== Plasmodium falciparum PF3D7_1414900 – ATP-dependent protease, putative [Q8ILU7] ==

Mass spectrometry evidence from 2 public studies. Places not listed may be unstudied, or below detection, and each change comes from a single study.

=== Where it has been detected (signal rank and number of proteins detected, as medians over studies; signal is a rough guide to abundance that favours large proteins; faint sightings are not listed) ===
• gametocytes — #1900 of 4300 (1 study)
• cultured cells — #2400 of 4100 (1 study)
• asexual blood stage (Plasmodium falciparum with Homo sapiens) — #3400 of 5900 (1 study)

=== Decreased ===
• GD1 knockout vs wild type, day 5 [Plasmodium falciparum gametocytes in cultured human red blood cells]: 1.6x (n=5)